2-phospho-D-glycerate hydro-lyase (ENO2), Gallus gallus

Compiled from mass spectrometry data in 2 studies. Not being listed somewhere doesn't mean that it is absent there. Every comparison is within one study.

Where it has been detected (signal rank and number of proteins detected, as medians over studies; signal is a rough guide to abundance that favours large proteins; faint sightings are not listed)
DT40 cells: no. 2200 of 4100 (1 study)
chondrogenic micromass culture: no. 3900 of 5900 (1 study)

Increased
day 15 vs day 1 of chondrogenic culture — chondrogenic micromass cultures from chicken embryonic limb bud chondroprogenitor cells — 3.7-fold (n=3)
day 6 vs day 1 of chondrogenic culture — chondrogenic micromass cultures from chicken embryonic limb bud chondroprogenitor cells — 2.9-fold (n=3)